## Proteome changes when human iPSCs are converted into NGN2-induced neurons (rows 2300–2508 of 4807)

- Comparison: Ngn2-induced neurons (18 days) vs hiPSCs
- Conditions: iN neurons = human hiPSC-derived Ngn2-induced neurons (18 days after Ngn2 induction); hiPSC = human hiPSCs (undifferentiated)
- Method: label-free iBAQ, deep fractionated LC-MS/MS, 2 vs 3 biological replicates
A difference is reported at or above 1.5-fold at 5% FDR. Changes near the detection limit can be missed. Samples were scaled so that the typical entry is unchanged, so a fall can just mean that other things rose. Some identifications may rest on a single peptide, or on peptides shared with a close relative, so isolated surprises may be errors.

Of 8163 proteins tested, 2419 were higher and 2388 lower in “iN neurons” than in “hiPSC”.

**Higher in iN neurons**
- CAMK4 — 5.2x, 2/2 agree, q=0.01
- R3HCC1 — 5.2x, 2/2 agree, q=0.006
- VTI1A — 5.2x, 2/2 agree, q=0.02
- RABGAP1L — 5.2x, 2/2 agree, q=0.001
- AOC3 — 5.2x, 2/2 agree, q=0.03
- MEST — 5.2x, 2/2 agree, q=0.001
- NDUFAF6 — 5.2x, 2/2 agree, q=0.02
- FHDC1 — 5.2x, 2/2 agree, q=0.02
- KLC1 — 5.2x, 2/2 agree, q=0.0002
- STX7 — 5.1x, 2/2 agree, q=0.0007
- IQSEC1 — 5.1x, 2/2 agree, q=0.0004
- SCO2 — 5.1x, 2/2 agree, q=0.002
- TMX4 — 5.1x, 2/2 agree, q=0.002
- WDR13 — 5.1x, 2/2 agree, q=0.04
- DPYSL3 — 5.1x, 2/2 agree, q=8e-05
- DOCK3 — 5.1x, 2/2 agree, q=0.0004
- NID2 — 5.1x, 2/2 agree, q=0.02
- DENND6A — 5.1x, 2/2 agree, q=0.01
- CSNK1G1 — 5.1x, 2/2 agree, q=0.002
- STAMBPL1 — 5.1x, 2/2 agree, q=0.002
- NPTXR — 5.1x, 2/2 agree, q=0.007
- MARF1 — 5.1x, 2/2 agree, q=0.003
- NEO1 — 5.1x, 2/2 agree, q=0.001
- ATP6V1H — 5.1x, 2/2 agree, q=0.0002
- PELI2 — 5.1x, 2/2 agree, q=0.003
- AKT1 — 5.1x, 2/2 agree, q=0.0003
- PPP1R12C — 5.1x, 2/2 agree, q=0.002
- PPFIA2 — 5x, 2/2 agree, q=0.004
- BTBD17 — 5x, 2/2 agree, q=0.0003
- MTMR3 — 5x, 2/2 agree, q=0.002
- KIAA1958 — 5x, 2/2 agree, q=0.009
- EPHB1 — 5x, 2/2 agree, q=0.01
- BBS9 — 5x, 2/2 agree, q=0.005
- PNPLA4 — 5x, 2/2 agree, q=0.007
- RTL8C — 5x, 2/2 agree, q=0.02
- HOMER3 — 5x, 2/2 agree, q=0.002
- GDI1 — 5x, 2/2 agree, q=0.0001
- NDUFAF5 — 5x, 2/2 agree, q=0.002
- DPAGT1 — 5x, 2/2 agree, q=0.007
- YPEL5 — 5x, 2/2 agree, q=0.04
- RASSF4 — 5x, 2/2 agree, q=0.01
- CSTB — 5x, 2/2 agree, q=0.003
- PYGB — 5x, 2/2 agree, q=0.0001
- PPOX — 5x, 2/2 agree, q=0.001
- NT5DC3 — 5x, 2/2 agree, q=0.01
- SLC23A2 — 5x, 2/2 agree, q=0.01
- ST8SIA3 — 5x, 2/2 agree, q=0.01
- IMPA1 — 5x, 2/2 agree, q=0.0002
- DPYSL2 — 5x, 2/2 agree, q=9e-05
- PPP1R18 — 4.9x, 2/2 agree, q=0.0004
- AP3M2 — 4.9x, 2/2 agree, q=0.004
- PLA2G15 — 4.9x, 2/2 agree, q=0.008
- TMED8 — 4.9x, 2/2 agree, q=0.003
- RAB2B — 4.9x, 2/2 agree, q=0.0006
- STK39 — 4.9x, 2/2 agree, q=0.0007
- TIAM1 — 4.9x, 2/2 agree, q=0.003
- PTS — 4.9x, 2/2 agree, q=0.02
- HERC1 — 4.9x, 2/2 agree, q=0.01
- VAV3 — 4.9x, 2/2 agree, q=0.01
- CHL1 — 4.9x, 2/2 agree, q=0.02
- EPM2AIP1 — 4.9x, 2/2 agree, q=0.02
- HIP1R — 4.9x, 2/2 agree, q=0.0006
- RAP1GDS1 — 4.9x, 2/2 agree, q=0.0001
- LRFN3 — 4.9x, 2/2 agree, q=0.01
- AUH — 4.9x, 2/2 agree, q=0.001
- PPM1F — 4.9x, 2/2 agree, q=0.0005
- CYGB — 4.9x, 2/2 agree, q=0.01
- DLGAP2 — 4.9x, 2/2 agree, q=0.04
- ADISSP — 4.9x, 2/2 agree, q=0.04
- CAMK2D — 4.9x, 2/2 agree, q=0.0003
- HDGFL3 — 4.9x, 2/2 agree, q=0.001
- SLC25A11 — 4.9x, 2/2 agree, q=0.004
- MTDH — 4.9x, 2/2 agree, q=0.0005
- TRAF6 — 4.9x, 2/2 agree, q=0.005
- ZFYVE27 — 4.9x, 2/2 agree, q=0.005
- RC3H2 — 4.9x, 2/2 agree, q=0.02
- HOPX — 4.9x, 2/2 agree, q=0.007
- BICD1 — 4.9x, 2/2 agree, q=0.0005
- ARHGEF10L — 4.8x, 2/2 agree, q=0.01
- AMFR — 4.8x, 2/2 agree, q=0.01
- CERS6 — 4.8x, 2/2 agree, q=0.008
- PRKD1 — 4.8x, 2/2 agree, q=0.04
- PCDHB2 — 4.8x, 2/2 agree, q=0.006
- IRAK1 — 4.8x, 2/2 agree, q=0.008
- PWWP3A — 4.8x, 2/2 agree, q=0.003
- MPZL1 — 4.8x, 2/2 agree, q=0.0004
- DIP2A — 4.8x, 2/2 agree, q=0.002
- WDR20 — 4.8x, 2/2 agree, q=0.02
- AKAP9 — 4.8x, 2/2 agree, q=0.003
- C5orf24 — 4.8x, 2/2 agree, q=0.02
- VPS25 — 4.8x, 2/2 agree, q=0.001
- SNX11 — 4.8x, 2/2 agree, q=0.006
- MBD1 — 4.7x, 2/2 agree, q=0.02
- NUMBL — 4.7x, 2/2 agree, q=0.0005
- PRAF2 — 4.7x, 2/2 agree, q=0.0008
- WNK2 — 4.7x, 2/2 agree, q=0.002
- TOMM40L — 4.7x, 2/2 agree, q=0.002
- SNRPGP15 — 4.7x, 2/2 agree, q=0.001
- SH2B1 — 4.7x, 2/2 agree, q=0.003
- USP32 — 4.7x, 2/2 agree, q=0.03
- ZNF316 — 4.7x, 2/2 agree, q=0.003
- HABP4 — 4.7x, 2/2 agree, q=0.003
- SDC2 — 4.7x, 2/2 agree, q=0.03
- VPS13C — 4.7x, 2/2 agree, q=0.007

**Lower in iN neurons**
- CIT — 3.5x, 2/2 agree, q=0.0008
- CPSF3 — 3.5x, 2/2 agree, q=0.0003
- BRIP1 — 3.5x, 2/2 agree, q=0.04
- DDX28 — 3.5x, 2/2 agree, q=0.002
- NTS — 3.5x, 2/2 agree, q=0.007
- EXOSC5 — 3.5x, 2/2 agree, q=0.0008
- PPP1R14B — 3.5x, 2/2 agree, q=0.01
- SRA1 — 3.5x, 2/2 agree, q=0.005
- NOL8 — 3.5x, 2/2 agree, q=0.02
- NOB1 — 3.5x, 2/2 agree, q=0.0008
- TRMT112 — 3.5x, 2/2 agree, q=0.003
- PIP5K1A — 3.5x, 2/2 agree, q=0.004
- FBXW8 — 3.5x, 2/2 agree, q=0.03
- NUDC — 3.5x, 2/2 agree, q=0.0005
- NHP2 — 3.5x, 2/2 agree, q=0.001
- CAD — 3.5x, 2/2 agree, q=0.0002
- ARFIP1 — 3.5x, 2/2 agree, q=0.001
- CENPH — 3.5x, 2/2 agree, q=0.01
- HYI — 3.5x, 2/2 agree, q=0.03
- RPS10 — 3.5x, 2/2 agree, q=0.0006
- NUP153 — 3.5x, 2/2 agree, q=0.04
- RPS27L — 3.5x, 2/2 agree, q=0.0006
- MTMR11 — 3.4x, 2/2 agree, q=0.01
- RPL5 — 3.4x, 2/2 agree, q=0.0002
- NUDCD1 — 3.4x, 2/2 agree, q=0.0004
- WDR74 — 3.4x, 2/2 agree, q=0.003
- BEND3 — 3.4x, 2/2 agree, q=0.002
- CFAP298 — 3.4x, 2/2 agree, q=0.02
- ARLN — 3.4x, 2/2 agree, q=0.03
- MRRF — 3.4x, 2/2 agree, q=0.001
- SAAL1 — 3.4x, 2/2 agree, q=0.003
- PRMT1 — 3.4x, 2/2 agree, q=0.001
- DDX56 — 3.4x, 2/2 agree, q=0.0007
- EIF1AX — 3.4x, 2/2 agree, q=0.0004
- WDR3 — 3.4x, 2/2 agree, q=0.0009
- ELAC2 — 3.4x, 2/2 agree, q=0.0008
- YIPF4 — 3.4x, 2/2 agree, q=0.04
- CDYL — 3.4x, 2/2 agree, q=0.005
- TMOD3 — 3.4x, 2/2 agree, q=0.0005
- HMGB3 — 3.4x, 2/2 agree, q=0.0008
- OSBPL3 — 3.4x, 2/2 agree, q=0.03
- HAUS3 — 3.4x, 2/2 agree, q=0.02
- KIFC1 — 3.4x, 2/2 agree, q=0.0007
- TRIM5 — 3.4x, 2/2 agree, q=0.003
- HPS5 — 3.4x, 2/2 agree, q=0.04
- RRP7A — 3.4x, 2/2 agree, q=0.002
- PEAK1 — 3.4x, 2/2 agree, q=0.02
- IMPDH2 — 3.4x, 2/2 agree, q=0.0003
- GDPD2 — 3.4x, 2/2 agree, q=0.02
- POLR2H — 3.4x, 2/2 agree, q=0.0006
- MED29 — 3.4x, 2/2 agree, q=0.05
- EIF1AD — 3.4x, 2/2 agree, q=0.002
- FBXO9 — 3.4x, 2/2 agree, q=0.04
- STX10 — 3.4x, 2/2 agree, q=0.02
- COIL — 3.4x, 2/2 agree, q=0.005
- MYO1D — 3.4x, 2/2 agree, q=0.001
- DAZAP1 — 3.4x, 2/2 agree, q=0.0009
- HLTF — 3.4x, 2/2 agree, q=0.005
- PDIA6 — 3.4x, 2/2 agree, q=0.0003
- NSUN6 — 3.4x, 2/2 agree, q=0.002
- PSMB4 — 3.4x, 2/2 agree, q=0.006
- KLHL12 — 3.4x, 2/2 agree, q=0.02
- TIA1 — 3.3x, 2/2 agree, q=0.003
- NUP35 — 3.3x, 2/2 agree, q=0.0006
- TPM4 — 3.3x, 2/2 agree, q=0.0003
- THAP4 — 3.3x, 2/2 agree, q=0.03
- ANP32A — 3.3x, 2/2 agree, q=0.0001
- PUM3 — 3.3x, 2/2 agree, q=0.003
- NUP37 — 3.3x, 2/2 agree, q=0.0005
- MGMT — 3.3x, 2/2 agree, q=0.002
- DHPS — 3.3x, 2/2 agree, q=0.003
- HNRNPC — 3.3x, 2/2 agree, q=0.0001
- NEPRO — 3.3x, 2/2 agree, q=0.002
- FASN — 3.3x, 2/2 agree, q=0.0003
- FHL3 — 3.3x, 2/2 agree, q=0.002
- SMC4 — 3.3x, 2/2 agree, q=0.001
- RPL30 — 3.3x, 2/2 agree, q=0.0009
- GCA — 3.3x, 2/2 agree, q=0.003
- MYO10 — 3.3x, 2/2 agree, q=0.03
- FMNL3 — 3.3x, 2/2 agree, q=0.04
- CERT1 — 3.3x, 2/2 agree, q=0.001
- LTA4H — 3.3x, 2/2 agree, q=0.0004
- SPATS2L — 3.3x, 2/2 agree, q=0.001
- ELP3 — 3.3x, 2/2 agree, q=0.002
- CYB5A — 3.3x, 2/2 agree, q=0.003
- EXOSC1 — 3.3x, 2/2 agree, q=0.002
- SPINT2 — 3.3x, 2/2 agree, q=0.0008
- FHOD1 — 3.3x, 2/2 agree, q=0.02
- UBE2T — 3.3x, 2/2 agree, q=0.001
- IQGAP1 — 3.3x, 2/2 agree, q=0.0002
- BUB3 — 3.3x, 2/2 agree, q=0.003
- LXN — 3.3x, 2/2 agree, q=0.02
- MRTO4 — 3.3x, 2/2 agree, q=0.001
- WWC1 — 3.3x, 2/2 agree, q=0.005
- ELOF1 — 3.3x, 2/2 agree, q=0.02
- PPP4R3B — 3.3x, 2/2 agree, q=0.02
- SLC38A9 — 3.3x, 2/2 agree, q=0.02
- TMEM165 — 3.3x, 2/2 agree, q=0.005
- KIF4A — 3.3x, 2/2 agree, q=0.0007
- NPM1 — 3.3x, 2/2 agree, q=0.005
- TRIM59 — 3.3x, 2/2 agree, q=0.04
- MKLN1 — 3.3x, 2/2 agree, q=0.006
- CTBP2 — 3.3x, 2/2 agree, q=0.0004
- TDP2 — 3.3x, 2/2 agree, q=0.03
- ASNS — 3.3x, 2/2 agree, q=0.0002